**Polar metabolites in suspended particles from anticyclonic versus cyclonic eddy centres, 10 m below the deep chlorophyll maximum, North Pacific Subtropical Gyre**

Suspended particles were collected on 0.2 µm filters 10 m below the deep chlorophyll maximum at the centres of paired eddies in the North Pacific Subtropical Gyre, at about the same time of day. The cyclonic eddy lifts nutrient-rich deep water upward, and the anticyclonic eddy depresses it. Polar metabolites were quantified by targeted HILIC mass spectrometry in negative ion mode.

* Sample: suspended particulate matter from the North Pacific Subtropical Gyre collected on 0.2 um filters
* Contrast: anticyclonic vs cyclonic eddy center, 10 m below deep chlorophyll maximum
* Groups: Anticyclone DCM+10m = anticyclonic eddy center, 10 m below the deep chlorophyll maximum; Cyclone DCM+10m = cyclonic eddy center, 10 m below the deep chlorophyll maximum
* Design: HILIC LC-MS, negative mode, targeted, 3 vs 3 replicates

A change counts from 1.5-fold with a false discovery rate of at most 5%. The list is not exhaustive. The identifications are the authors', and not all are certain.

Of 5 compounds tested, none was higher and 2 lower in “Anticyclone DCM+10m” than in “Cyclone DCM+10m”.

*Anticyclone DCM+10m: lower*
compound	fold_change	replicates_agreeing	q
Isethionic acid	4.2-fold	3/3	0.0005
Taurine	2.8-fold	3/3	0.002

Isethionate and taurine are lower in the anticyclonic eddy centre. These values are per litre of seawater, so differences in the amount of particulate material contribute along with any change in composition.